== DUF8180 domain-containing protein (CD630_07360) in Clostridioides difficile [Q189S8] ==

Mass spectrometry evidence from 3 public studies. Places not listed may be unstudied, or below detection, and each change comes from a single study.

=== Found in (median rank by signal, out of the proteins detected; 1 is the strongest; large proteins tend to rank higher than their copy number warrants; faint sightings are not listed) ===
* cultured cells — #410 of 1700 (2 studies, 170 to 660)
* cultured cells (Clostridioides difficile with Agathobacter rectalis) — #640 of 1700 (1 study)

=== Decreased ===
* spores vs vegetative cells — spores of Clostridioides difficile 630 vs vegetative cells of Clostridioides difficile 630 grown in culture — 1.8-fold (n=3)